## MYO5A (Myosin VA) in Bos taurus

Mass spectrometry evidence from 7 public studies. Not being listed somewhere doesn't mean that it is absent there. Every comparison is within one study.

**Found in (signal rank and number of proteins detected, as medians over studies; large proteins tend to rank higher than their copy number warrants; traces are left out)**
- arcuate nucleus	no. 210 of 4300 (1 study)
- cerebral cortex	no. 290 of 1200 (1 study)
- 4-6 cell embryo	no. 700 of 1600 (1 study)
- 8-12 cell embryo	no. 710 of 1600 (1 study)
- embryo	no. 960 of 1700 (1 study)
- anterior pituitary	no. 1600 of 3800 (1 study)
- sperm	no. 1000 of 1400 (1 study)
- granulosa cells	no. 2100 of 4100 (1 study)